## Tb927.9.11840 (pre-rRNA-processing protein PNO1, putative), Trypanosoma brucei [Tb927.9.11840:mRNA-p1]

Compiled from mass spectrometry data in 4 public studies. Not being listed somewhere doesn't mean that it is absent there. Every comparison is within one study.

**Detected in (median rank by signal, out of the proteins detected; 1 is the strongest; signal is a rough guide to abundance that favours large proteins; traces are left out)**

cultured cells	no. 1200 of 3900 (2 studies, 1200 to 1300)
bloodstream form	no. 2700 of 3900 (1 study)

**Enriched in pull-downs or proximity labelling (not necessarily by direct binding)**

mitochondria-enriched lysates of Trypanosoma brucei cells; TAC53 pull-down vs control pull-down: quantified only in TAC53 bait (n=3, technical repeats)